Title: Trypanosoma cruzi Tc00.1047053509583.10, Chaperonin TCP20, putative [Q4CPG3]

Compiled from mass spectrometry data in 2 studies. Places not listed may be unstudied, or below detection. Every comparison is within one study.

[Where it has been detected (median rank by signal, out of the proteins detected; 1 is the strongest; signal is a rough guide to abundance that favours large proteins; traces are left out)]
- amastigotes [rank 200 of 4700 (1 study)]
- trypomastigotes [rank 320 of 3400 (1 study)]
- cultured cells [rank 240 of 1900 (1 study)]
- cultured cells [rank 270 of 1900 (1 study)]
- epimastigotes [rank 590 of 7500 (1 study)]